**Os02g0287000 – Small ribosomal subunit protein eS1, Oryza sativa [Q6K8B8]**

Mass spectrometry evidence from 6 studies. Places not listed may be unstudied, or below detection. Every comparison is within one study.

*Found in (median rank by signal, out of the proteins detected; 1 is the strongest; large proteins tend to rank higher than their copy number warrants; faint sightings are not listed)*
seed — rank 240 of 6000 (1 study)
shoot (Oryza sativa with Rhizoctonia solani) — rank 320 of 4300 (1 study)
leaf — rank 440 of 7500 (3 studies, 360 to 1700)
shoot — rank 380 of 4300 (1 study)
cultured cells — rank 800 of 1900 (1 study)
seedling — rank 1500 of 4200 (1 study)

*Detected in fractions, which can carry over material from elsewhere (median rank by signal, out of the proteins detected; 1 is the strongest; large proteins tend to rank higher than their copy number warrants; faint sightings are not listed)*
shoot, extracellular vesicles — rank 75 of 3900 (1 study)
shoot, extracellular vesicles (Oryza sativa with Rhizoctonia solani) — rank 120 of 3300 (1 study)

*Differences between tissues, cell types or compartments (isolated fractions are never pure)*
Oryza sativa | seed vs leaf | 2.7-fold higher (n=3)